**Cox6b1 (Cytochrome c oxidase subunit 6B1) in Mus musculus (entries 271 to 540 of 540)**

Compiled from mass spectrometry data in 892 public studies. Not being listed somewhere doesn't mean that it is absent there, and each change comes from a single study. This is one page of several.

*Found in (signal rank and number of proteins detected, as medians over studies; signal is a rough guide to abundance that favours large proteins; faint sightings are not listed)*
• neuroblastoma tumor; no. 1800 of 8200 (2 studies, 630 to 2900)
• B16-F10 cells; no. 1700 of 7400 (1 study)
• cortical neurons (Mus musculus with West Nile virus); no. 1400 of 4800 (1 study)
• EpH4 cells; no. 850 of 1800 (1 study)
• NSC-34 cells; no. 1600 of 6300 (1 study)
• mixed forebrain culture; no. 1200 of 3300 (1 study)
• tail tendon; no. 990 of 2300 (1 study)
• metaphase II oocytes; no. 840 of 1600 (1 study)
• lung adenocarcinoma cells; no. 1500 of 5500 (1 study)
• lens; no. 1200 of 3100 (2 studies, 810 to 1500)
• natural killer cells; no. 1400 of 4600 (2 studies, 140 to 2700)
• TtT/GF cells; no. 950 of 2000 (1 study)
• hippocampal CA pyramidal cell layer; no. 1300 of 3800 (1 study)
• sciatic nerve; no. 1700 of 6400 (5 studies, 200 to 2100)
• liver sinusoidal endothelial cells; no. 1700 of 6500 (1 study)
• back skin; no. 1300 of 3600 (1 study)
• bronchoalveolar lavage fluid; no. 730 of 1100 (1 study)
• round spermatids; no. 1800 of 6100 (2 studies, 1000 to 2500)
• neural progenitor cells; no. 1100 of 2400 (3 studies, 520 to 1600)
• muscle satellite cells; no. 1200 of 2700 (1 study)
• immortalized macrophages; no. 1500 of 3400 (2 studies, 760 to 2200)
• superior mesenteric artery; no. 1300 of 2400 (1 study)
• preosteoclasts; no. 2000 of 5600 (1 study)
• lung fibroblasts; no. 2300 of 7100 (1 study)
• retinal progenitor cells; no. 1900 of 4700 (1 study)
• forepaw; no. 1600 of 3500 (1 study)
• primary neurons; no. 2000 of 5000 (2 studies, 430 to 3500)
• spermatocytes; no. 2400 of 7000 (1 study)
• cardiac endothelial cells; no. 1300 of 2100 (1 study)
• reticulocytes; no. 1300 of 2000 (1 study)
• MEF cells; no. 2100 of 5100 (1 study)
• saliva; no. 1500 of 2700 (1 study)
• oocytes and preimplantation embryos; no. 1500 of 2600 (1 study)
• Th2 cells; no. 2500 of 7200 (2 studies, 2200 to 2900)
• Hoxb8-derived neutrophils; no. 1900 of 3900 (1 study)
• glomerular endothelial cells; no. 1900 of 4000 (1 study)
• synovial fluid; no. 1300 of 2000 (1 study)
• C2C12 cells; no. 2500 of 6100 (2 studies, 680 to 4200)
• alveolar macrophages; no. 2000 of 4000 (1 study)
• dentate gyrus granule cell layer; no. 2000 of 3700 (1 study)
• lineage-negative bone marrow cells; no. 2100 of 4000 (1 study)
• CLU177 cells; no. 2200 of 4100 (1 study)
• cortical astrocytes; no. 2800 of 6500 (1 study)
• lymph node fibroblastic reticular cells; no. 1900 of 2800 (1 study)
• spinal cord macrophages; no. 3300 of 8400 (1 study)
• blood myeloid cells; no. 2900 of 6000 (1 study)
• liver endothelial cells; no. 2400 of 4100 (1 study)
• mammary xenograft tumor (Homo sapiens with Mus musculus); no. 3400 of 8100 (1 study)
• T-cell blasts; no. 2400 of 4100 (1 study)
• podocytes; no. 2400 of 3500 (1 study)
• embryo head; no. 3900 of 7400 (1 study)
• Th17 cells; no. 3600 of 6000 (1 study)
• paw skin; no. 3900 of 6900 (2 studies, 3700 to 4100)
• ML-1 cells; no. 4200 of 7000 (1 study)
• MH22a cells; no. 4200 of 6300 (1 study)

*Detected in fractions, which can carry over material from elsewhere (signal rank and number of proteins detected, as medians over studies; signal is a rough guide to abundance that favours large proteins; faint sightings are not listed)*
• brain, mitochondrial-derived vesicles; no. 3 of 330 (1 study)
• GT1-7 cells, light organelle pellet; no. 34 of 3500 (1 study)
• GT1-7 cells, mitochondria; no. 44 of 3400 (1 study)
• kidney tubular epithelial cells, mitochondria; no. 32 of 1400 (1 study)
• primary hepatocytes, culture medium; no. 58 of 2900 (1 study)
• striatum, synaptic membranes; no. 60 of 2700 (2 studies, 47 to 72)
• brain, peptide fraction (molecular weight cut-off filtrate); no. 30 of 630 (1 study)
• heart, membranes; no. 75 of 3800 (2 studies, 37 to 110)
• heart, mitochondria; no. 38 of 890 (15 studies, middle half 28 to 49)
• kidney, nuclear extract; no. 110 of 7200 (1 study)
• bone marrow, membranes; no. 120 of 8500 (1 study)
• inferior colliculus, synaptosome-enriched P2 fraction; no. 95 of 4700 (1 study)
• skeletal muscle, soluble fraction; no. 89 of 3100 (1 study)
• skeletal muscle, mitochondria; no. 49 of 680 (2 studies, 9 to 89)
• spinal cord, insoluble fraction; no. 140 of 3800 (1 study)
• striatum, synaptosomes; no. 200 of 7800 (1 study)
• gonadal white adipocytes, culture medium; no. 200 of 6900 (1 study)
• liver, cytoplasm; no. 200 of 6600 (1 study)
• kidney, mitochondria; no. 85 of 1100 (2 studies, 55 to 120)
• brown adipose tissue, mitochondria; no. 93 of 1100 (7 studies, 47 to 190)
• frontal cortex, synaptosomes; no. 150 of 3000 (1 study)
• liver, nuclear extract; no. 230 of 6500 (1 study)
• brain, mitochondria; no. 140 of 2400 (3 studies, 20 to 150)
• skeletal muscle, myofibrillar fraction; no. 94 of 1100 (1 study)
• B16-F10 cells, protein aggregates; no. 110 of 1400 (1 study)
• synaptosomes; no. 150 of 2300 (2 studies, 120 to 180)
• liver, mitochondria; no. 140 of 1600 (9 studies, middle half 120 to 200)
• small intestinal epithelial cells, membranes; no. 270 of 6400 (1 study)
• brown adipocytes, mitochondria; no. 220 of 3200 (1 study)
• heart, amyloid fibrils; no. 69 of 310 (1 study)
• cerebral cortex, synaptosomes; no. 390 of 8100 (1 study)
• cortical neuron soma, soma; no. 350 of 5800 (1 study)
• neocortex, polysomes; no. 210 of 2000 (1 study)
• heart, integral membranes; no. 160 of 1100 (1 study)
• hippocampus, P2 membrane fraction; no. 250 of 2900 (1 study)
• liver, membranes; no. 280 of 3500 (1 study)
• iKras PDAC cells, OOPS organic phase; no. 250 of 2600 (1 study)
• hippocampus, synaptosomes; no. 300 of 3100 (5 studies, 22 to 610)
• cerebellar neurons, axons; no. 180 of 1100 (1 study)
• brain, synaptoneurosomes; no. 360 of 4300 (1 study)
• brain and spinal cord, myelin; no. 360 of 4400 (1 study)
• mesothelial cells, membranes; no. 450 of 6000 (1 study)
• splenic dendritic cells, intracellular compartment; no. 220 of 1500 (1 study)
• skeletal muscle, integral membranes; no. 200 of 1100 (1 study)
• Engelbreth-Holm-Swarm sarcoma, extracellular matrix; no. 250 of 1600 (1 study)
• cerebral cortex, synaptic membranes; no. 210 of 1100 (1 study)
• kidney, integral membranes; no. 270 of 1700 (1 study)
• cortical neuron neurites, neurites; no. 470 of 4500 (1 study)
• hepatic stellate cells, membranes; no. 450 of 3900 (1 study)
• lung, nuclear extract; no. 630 of 7400 (1 study)
• striatum, synaptic mitochondria; no. 240 of 1000 (1 study)
• liver, extracellular matrix; no. 390 of 2800 (1 study)
• brain, membranes; no. 460 of 3700 (4 studies, 83 to 990)
• fibroblasts, culture medium; no. 330 of 1900 (2 studies, 120 to 540)
• prefrontal cortex, synaptic membranes; no. 420 of 3100 (1 study)
• intestinal organoids, mitochondria; no. 400 of 2700 (1 study)
• retina photoreceptor segments, photoreceptor segments; no. 450 of 3000 (1 study)
• brain, myelin; no. 260 of 1000 (3 studies, 130 to 300)
• gastrocnemius muscle, soluble fraction; no. 570 of 4300 (1 study)
• RAW264.7 cells, extracellular vesicles; no. 260 of 930 (1 study)
• kidney, extracted fraction; no. 430 of 2300 (1 study)
• cortical neurons, axons; no. 320 of 1100 (1 study)
• cerebellum, synaptic membranes; no. 530 of 3000 (1 study)
• bone marrow neutrophils, neutrophil extracellular traps (Mus musculus with SFTS virus); no. 650 of 4200 (1 study)
• intestine, integral membranes; no. 460 of 1900 (1 study)
• spleen, integral membranes; no. 500 of 2200 (1 study)
• skeletal muscle, insoluble fraction; no. 450 of 1800 (1 study)
• embryonic stem cells, nucleus; no. 870 of 6700 (1 study)
• cortical cultures, culture medium; no. 560 of 2500 (1 study)
• cerebral cortex, synaptic fraction; no. 470 of 1700 (1 study)
• bone marrow-derived macrophages, phagosomes; no. 540 of 2100 (1 study)
• lung, insoluble fraction; no. 560 of 2000 (1 study)
• striatum synaptosomes, synaptosomes; no. 650 of 2500 (1 study)
• neocortex, 80S ribosomes; no. 650 of 2200 (1 study)
• brain, synaptic vesicles; no. 780 of 3100 (1 study)
• embryonic fibroblasts, membranes; no. 850 of 3700 (1 study)
• hepatic stellate cells, cytosol; no. 790 of 3100 (1 study)
• induced regulatory T cells, cell surface; no. 700 of 2400 (1 study)
• cerebral cortex, synaptoneurosomes; no. 1100 of 5500 (2 studies, 410 to 1800)
• brain, pericentric heterochromatin; no. 830 of 2800 (1 study)
• retina, membranes; no. 1000 of 4200 (1 study)
• C2C12 cells, nucleus; no. 1400 of 5800 (1 study)
• bone marrow neutrophils, neutrophil extracellular traps; no. 1400 of 4600 (1 study)
• cerebral cortex, cytosol; no. 1900 of 8200 (1 study)
• brain microvessels, microvascular fragments; no. 2100 of 9100 (1 study)

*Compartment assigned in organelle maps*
• mitochondrion; cortical neurons, primary neurons, liver, E14TG2a cells

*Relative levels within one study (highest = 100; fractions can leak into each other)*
• heart mitochondria 100, kidney mitochondria 42, liver mitochondria 28, brown adipose tissue mitochondria 20
• right ventricle 100, left ventricle 72, left atrium 35, right atrium 31
• heart 100, kidney 55, cerebellum 52, skeletal muscle 52, down to lung 26
• kidney 100, lung 8, spleen 7, thymus 2
• BV-2 cells 100, microglia 48, cultured microglia 34
• dorsal spinal cord 100, dorsal root ganglion 27, sciatic nerve 23, paw skin 6
• fractions of 4T1 cells: blebbisomes 100, motile vesicles 78, 2800 g pellet 49, large extracellular vesicles 10, down to small extracellular vesicles 1

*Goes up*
• aorta segments of adult male Ldlr-/- mice | angiotensin II infusion vs saline | 1.6× (n=48)
• primary B cells from mouse lymph nodes, activated in culture | rapamycin vs no rapamycin, both with anti-IgM + anti-CD40 + IL-4 | 1.8× (n=3)
• biceps femoris muscle of young mice | voluntary wheel running vs sedentary, male mice at ZT4 | 1.5× (n=3)
• biceps femoris muscle of young mice | voluntary wheel running vs sedentary, female mice at ZT4 | 1.5× (n=3)
• single pre-implantation mouse embryos | mTOR inhibitor (5 days) vs normal E4.5 | 1.6× (n=4)
• brain of C57BL/6J mice | 4 weeks vs 1 week of age | 2.6× (n=9)
• brown adipose tissue of mice | 12 weeks high-fat diet vs chow diet, in wild type | 1.5× (n=4)
• cerebellar synaptosomes of postnatal day 14 mice | Cstb knockout vs wild type | 27× (n=5)
• mouse embryonic fibroblasts and early iPSC colonies during reprogramming with Yamanaka factors | CYLD-deficient vs wild-type, day 3 of reprogramming | 2.6× (n=3)
• mouse embryonic fibroblasts and early iPSC colonies during reprogramming with Yamanaka factors | CYLD-deficient vs wild-type, day 4 of reprogramming | 1.7× (n=3)
• mouse E14Tg2a embryonic stem cells | epiblast-like stem cells (72 h) vs 2iL ground state | 1.7× (n=3)
• mouse CCE embryonic stem cells | catalytic-mutant LSD1 (A540E/K662A) rescue vs Lsd1 knockout | 1.4× (n=4)
• kidney of C57BL/6J mice | 4 weeks vs 1 week of age | 3.6× (n=10)
• leukemia stem cell-enriched GFP+Kit+ bone marrow cells from mice transplanted with LSK cells transduced with an oncogene | AML1-ETO-driven vs MLL-AF9-driven leukemia | 1.5× (n=4)
• liver of male C57BL/6 mice | NPLC0393 vs no NPLC0393, both with CCl4 | 1.3× (n=3)
• liver of C57BL/6J mice | 4 weeks vs 1 week of age | 1.7× (n=10)
• quiescent primary lung fibroblasts from mice, grown to confluence in culture | 450 mOsm/l medium vs 350 mOsm/l control, both at 37 °C | 1.4× (n=2)
• quiescent primary lung fibroblasts from mice, grown to confluence in culture | 32 °C vs 37 °C, both in 350 mOsm/l medium | 1.4× (n=2)
• cultured primary mouse mast cells | IgE and IL-33 vs untreated | 1.6× (n=4)
• cultured primary mouse mast cells | IL-4 and IL-33 vs untreated | 1.8× (n=4)
• cultured primary mouse mast cells | IgE, IL-4 and IL-33 vs untreated | 1.9× (n=4)
• allograft tumors of mouse melanoma cells grown in C57BL/6 mice | Ndufs4 knockout vs non-targeting control | 1.5× (n=4)
• SILAC heavy-labelled mouse MIN6 insulinoma cells | lean-mouse adipocyte EVs (SEC) vs vehicle | 1.5× (n=4)
• laser-microdissected type IIa fibers of soleus and tibialis anterior muscle from mice | homozygous R349P desmin knock-in vs wild type, type IIa fibers | 6.7× (n=3)
• subcutaneous white adipose tissue of male C57BL/6J mice | cold (5 °C) vs thermoneutral (30 °C), 3 weeks | 5.1× (n=5)
• superior mesenteric artery of 14-week-old mice | smooth muscle-specific LRP1 knockout vs wild type | 5.9× (n=4)
• testes of adult mice | Mov10l1 conditional knockout vs littermate control | 2.3× (n=5)
• testis of six-week-old male C57 mice | NHWD870 (4 mg/kg, 3 weeks) vs untreated | 1.4× (n=3)
• triceps muscle of mice | exercise training vs sedentary | 1.7× (n=5)

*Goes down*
• blastocysts from C57BL/6J female x PWK/PhJ male mice, cultured in vitro from 8-cell embryos vs full-grown oocytes of C57BL/6J female mice | blastocyst vs full-grown oocyte | 2× (n=2)
• crude mitochondrial fraction from brown adipose tissue of adult mice | cold (6 °C) for 7 days vs thermoneutrality (30 °C) | 1.5× (n=3)
• brown adipose tissue of adult mice | germline Ucp1 knockout vs wild type | 2.2× (n=8)
• mouse C3H10T1/2 cells | Acly shRNA knockdown vs control | 1.6× (n=3)
• naive CD4 T cells sorted from lymph nodes of mice | 24 h anti-CD3/CD28 activation vs resting, wild type | 3.6× (n=3)
• CD8+ T cells from wild-type mice | CD3/CD28 stimulation for 48 h vs not stimulated, Foxk1 knockout | 2.4× (n=4)
• EpCAM+ colonic epithelial cells sorted from distal colon of C57BL/6 mice | wild-type C. rodentium-attached cells (6 dpi) vs uninfected | 1.5× (n=3)
• EpCAM+ colonic epithelial cells sorted from distal colon of C57BL/6 mice | CRM12 C. rodentium-attached cells (6 dpi) vs uninfected | 1.4× (n=3)
• in vitro activated cytotoxic T lymphocytes from mouse, maintained in IL-2 | Usp30 knockout vs wild type, IL-2 maintained | 6.4× (n=4)
• in vitro activated cytotoxic T lymphocytes from mouse, maintained in IL-2 | Usp30 knockout vs wild type, both restimulated with anti-CD3 for 4.5 h | 6.1× (n=4)
• in vitro activated cytotoxic T lymphocytes from mouse, maintained in IL-2 | Usp30 knockout vs wild type, both restimulated with anti-CD3 for 4.5 h plus cycloheximide | 7× (n=4)
• mouse embryonic fibroblasts and early iPSC colonies during reprogramming with Yamanaka factors | day 3 vs day 0 of reprogramming, wild-type | 3.1× (n=3)
• mouse embryonic fibroblasts and early iPSC colonies during reprogramming with Yamanaka factors | day 3 vs day 0 of reprogramming, CYLD-deficient | 2.1× (n=3)
• immortalized mouse embryonic fibroblasts | Lonp1 siRNA knockdown vs non-targeting siRNA, both in Clpp knockout cells | 1.5× (n=3)
• mouse embryonic fibroblasts | 1.5 mM IMT (48 h) vs untreated control | 1.9× (n=4)
• mouse embryonic stem cells (E14TG2a) differentiated towards epiblast-like cells | 72 h of epiblast-like cell induction vs untreated | 3× (n=4)
• mouse E14Tg2a embryonic stem cells | PD0325901 only (CHIR99021 withdrawn) for 3 days vs 2iL | 1.9× (n=3)
• epiblast-like cells differentiated for 48 h from mouse J1 embryonic stem cells vs naive mouse J1 embryonic stem cells cultured in 2i/LIF | epiblast-like cells (48 h differentiation) vs naive embryonic stem cells, both wild type | 2× (n=3)
• epididymal visceral white adipose tissue of mice | 8 weeks high-fat diet vs 8 weeks regular chow | 3.2× (n=5)
• epididymal visceral white adipose tissue of mice | 4 weeks high-fat diet then 4 weeks chow vs 8 weeks regular chow | 1.6× (n=5)
• gastrocnemius muscle of adult male mice | COX10 knockout vs wild type | 6.1× (n=3)
• mouse embryonic stem cell-derived gastruloids | 120 h vs 0 h | 1.9× (n=3)
• ultrapure mitochondria isolated from hearts of 11-week-old mice | Ssbp1 knockout vs control | 2.7× (n=5)
• ultrapure mitochondria isolated from hearts of 17-week-old mice | Ssbp1 knockout vs control | 9× (n=5)
• heart tissue of mice | heterozygous Chchd10 mutant knock-in vs wild type | 2.4× (n=4)
• heart of young mice | cardiac-specific Cox10 knockout vs wild type | 6.4× (n=5)
• Percoll-purified mitochondria from hearts of mice | Polrmt knockout vs control | 5.6× (n=9)
• Percoll-purified mitochondria from hearts of mice | Tfam knockout vs control | 9.4× (n=2)
• Percoll-purified mitochondria from hearts of mice | Mterf4 knockout vs control | 30× (n=4)
• Percoll-purified mitochondria from hearts of mice | Lrpprc knockout vs control | 16× (n=3); this study has 2 more such comparisons
• NP-40 soluble fraction of left ventricles of 14-17 week old mice | Rbm20 R636Q knock-in vs wild type | 1.4× (n=6)
• neutrophils differentiated from mouse Hoxb8 cells for 4 days vs mouse Hoxb8 cell-derived progenitors, before differentiation | day 4 neutrophils vs day 0 progenitors, control cells | 3.7× (n=3)
• kidney of adult mice | unilateral ureteral obstruction vs sham operation | 3.9× (n=5)
• kidney of mice with hepatocyte-specific Uox deletion and control mice | liver-specific Uox knockout vs control | 1.5× (n=6)
• whole lenses of postnatal day 30 C57BL/6J mice vs whole lenses of postnatal day 1 C57BL/6J mice | postnatal day 30 vs postnatal day 1, wild type | 1.5× (n=3)
• mitochondria isolated from liver of adult C3H/HeJ mice | DEN-induced tumor vs nontumor tissue of DEN-treated mice | 1.6× (n=9)
• decellularized and ECM-enriched liver of C57BL/6 mice | MC38 liver metastases vs intact liver | 1.9× (n=4)
• liver of 1-year-old mice | Fbxl4 knockout vs wild type | 1.4× (n=3)
• liver of male C57BL/6 mice | CCl4 vs olive oil control | 1.4× (n=3)
• liver of LAP-tTA/tetO-MYC mice | MYC-driven hepatocellular carcinoma (MYC on) vs normal liver (MYC off) | 2.5× (n=9)
• liver tissue of adult male C57BL/6N mice on a chow diet | IMT vs vehicle, both on a chow diet | 4.7× (n=3)
• liver tissue of adult male C57BL/6N mice on a high-fat diet | IMT vs vehicle, both on a high-fat diet | 4.7× (n=3)
• ultrapure mitochondria isolated from liver of adult male C57BL/6N mice on a chow diet | IMT vs vehicle, both on a chow diet | 4.8× (n=3)
• ultrapure mitochondria isolated from liver of adult male C57BL/6N mice on a high-fat diet | IMT vs vehicle, both on a high-fat diet | 5.5× (n=3)
• livers of adult female mice after 24 h fasting | hepatocyte Tsc1 knockout with RagA GTP vs wild type | 1.4× (n=4)
• liver of mice | advanced NASH (fibrotic) vs normal | 1.6× (n=8)
• peptidisc membrane protein library from liver of mice | high-fat diet with ethanol in drinking water vs untreated | 1.6× (n=3)
• liver of mice | liver-specific Lonp1 knockout vs wild type | 2.4× (n=3)
• cytoplasmic fraction of livers from 3-month-old C57BL/6 mice | hepatocyte-specific Atg7 knockout vs control | 1.6×
• mouse macrophages in culture | Neisseria OMVs (50 µg/mL, 24 h) vs PBS | 1.6× (n=3)
• mouse MH22a hepatoma cells | tirapazamine-resistant subline (kept in 5 µM tirapazamine) vs parental line | 1.4× (n=3)
• oocyte-like cells (mini-oocytes) induced in culture from mouse embryonic stem cells vs fully grown oocytes collected from ovaries of mice | 4F mini-oocytes (day 21) vs in vivo fully grown oocytes | 1.6× (n=3)
• mouse EO771.ML1 mammary tumour cells | tetrathiomolybdate (48 h) vs untreated | 3.1×
• naive CD4+ T cells purified from spleens of mice | 24 h activation with anti-CD3/CD28 vs resting, young mice | 2× (n=3)
• mouse NIH-3T3 fibroblasts | valinomycin vs vehicle | 2× (n=3)
• prostate tissue of mice | hormone pellet (8 weeks) vs untreated | 2.1× (n=7)
• YFP-high sorted Purkinje neurons of mice | Mfn2 knockout vs control, at 8 weeks | 1.8× (n=3)
• right ventricle of mice | Pkp2 conditional knockout vs control | 2.1× (n=5)
• sorted male germ cells from mouse testis | early diplotene vs late pachytene spermatocytes | 1.9× (n=3)
• striatum of 30-week-old male mice | PolgA mtDNA mutator vs wild type, both sedentary | 1.3× (n=4)
• subcutaneous white adipose tissue of adult male C57BL/6 mice | high-fat diet in low responders vs control diet | 2.7× (n=5)
• murine T cells | hypoxia vs normoxia, wild type | 2.7× (n=4)

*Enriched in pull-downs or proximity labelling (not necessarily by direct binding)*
• streptavidin pull-downs of biotin-tetrazine clicked proteins from mouse DC2.4 dendritic cells | 10 µM sterculic acid vs vehicle, no LPS | 2.8× (n=3)
• anti-FLAG pull-downs from mouse embryonic fibroblasts | HDAC1-FLAG pull-down vs control pull-down | 2.8× (n=4)
• anti-FLAG pull-downs from hearts of adult mice | FLAG-MTFP1 pull-down vs wild type control pull-down | 3× (n=4)

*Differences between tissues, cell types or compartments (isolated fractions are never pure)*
• extracellular vesicles from mouse 4T1 breast cancer cells | MoVes vs small EVs | 89× higher (n=3)
• extracellular vesicles from mouse 4T1 breast cancer cells | MoVes vs large EVs | 6.4× higher (n=3)
• Mus musculus brain | MDVs vs parental mitochondria, PINK1 wild-type | 32× higher (n=3)
• Mus musculus brain | MDVs vs parental mitochondria, PINK1 knockout | 18× higher (n=3)
• Mus musculus | isolated brain endothelial cells vs full brain tissue | 1.8× lower (n=4)
• Mus musculus synaptic membranes | cerebellum vs hippocampus, males | 2× higher (n=4)
• Mus musculus | cTECs vs mTECs | 1.4× lower (n=3)
• Mus musculus | dorsal spinal cord vs dorsal root ganglia | 3.7× higher (n=6)
• Mus musculus mitochondria | heart vs brown adipose tissue | 5.5× higher (n=5)
• Mus musculus | heart vs skeletal muscle | 1.9× higher (n=4)
• Mus musculus | kidney vs brain | 1.5× higher (n=2)
• Mus musculus | kidney vs brain | 1.6× higher (n=2)
• Mus musculus nuclear extract | kidney vs liver, ZT7 | 4× higher (n=3)
• heart tissue of mice | left atrium vs left ventricle | 1.9× lower (n=3)
• Mus musculus | Lgr5-high cells vs Lgr5-low cells | 1.6× higher (n=12)
• Mus musculus mitochondria | liver vs heart | 3.7× lower (n=5)
• Mus musculus | liver vs kidney | 1.5× lower (n=4)
• Mus musculus | lung vs kidney | 15× lower (n=3)
• Mus musculus membranes | lung vs liver | 15× lower (n=3)
• Mus musculus nuclear extract | lung vs liver, ZT10 | 3× lower (n=3)
• mouse neural stem cells | nucleus vs whole cell input | 2.2× lower (n=4)
• Mus musculus | pDC vs cDC1 | 3.2× lower (n=4)
• Mus musculus | pDC vs cDC2 | 6.8× higher (n=4)
• Mus musculus | preCFU-E vs preMegE, both wild type | 1.7× higher (n=3)
• Mus musculus | outer nuclear layer vs photoreceptor segments, in control mice | 3.7× lower (n=6)
• heart tissue of mice | right atrium vs right ventricle | 3.3× lower (n=3)
• Mus musculus | epithelial cell-enriched fraction vs whole jejunum tissue | 2.2× higher (n=9)
• Mus musculus | thymus vs spleen | 3.1× lower (n=3)